# COG1 (Conserved oligomeric Golgi complex subunit 1), Arabidopsis thaliana

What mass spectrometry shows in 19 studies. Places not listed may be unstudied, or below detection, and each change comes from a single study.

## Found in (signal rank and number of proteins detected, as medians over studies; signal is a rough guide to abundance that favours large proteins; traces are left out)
leaf epidermis: no. 1100 of 3700 (1 study)
cell suspension culture: no. 1400 of 4800 (1 study)
leaf epidermis (Arabidopsis thaliana with Fusarium graminearum): no. 1400 of 3600 (1 study)
seedling: no. 1900 of 5400 (6 studies, 460 to 3900)
mature pollen: no. 1800 of 3700 (1 study)
root: no. 2400 of 6600 (5 studies, 1500 to 3800)
seed: no. 3400 of 7800 (1 study)
shoot: no. 3400 of 6000 (3 studies, 2700 to 3900)
whole plant: no. 5000 of 8500 (2 studies, 3800 to 6200)

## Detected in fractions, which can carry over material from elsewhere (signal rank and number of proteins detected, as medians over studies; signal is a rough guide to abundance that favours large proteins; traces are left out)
seed, polysomes: no. 1600 of 6400 (1 study)

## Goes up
pNHP1 line vs wild type — leaves of 28-day-old Arabidopsis thaliana plants — 1.5× (n=3)
pNHP2 line vs wild type — leaves of 28-day-old Arabidopsis thaliana plants — 1.6× (n=3)